## Danio rerio dpp7 (Dipeptidyl peptidase 2)

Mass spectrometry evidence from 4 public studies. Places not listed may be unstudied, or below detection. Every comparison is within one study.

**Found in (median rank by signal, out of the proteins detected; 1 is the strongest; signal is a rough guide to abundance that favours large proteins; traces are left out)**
PAC2 cells: rank 1800 of 6400 (1 study)
ventricle: rank 3000 of 5000 (1 study)
liver: rank 3200 of 5200 (1 study)
atrium: rank 3500 of 5300 (1 study)
larval trunk: rank 3700 of 5700 (1 study)

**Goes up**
day 14 (stationary phase) vs day 8 (exponential phase), in zebrafish PAC2 embryonic cell line cultured cells: 1.7× (n=4)
day 28 (late stationary phase) vs day 4 (early exponential phase), in zebrafish PAC2 embryonic cell line cultured cells: 3.1× (n=3)
day 18 (early stationary phase) vs day 7 (mid-exponential phase), in zebrafish PAC2 embryonic cell line cultured cells: 1.9× (n=3)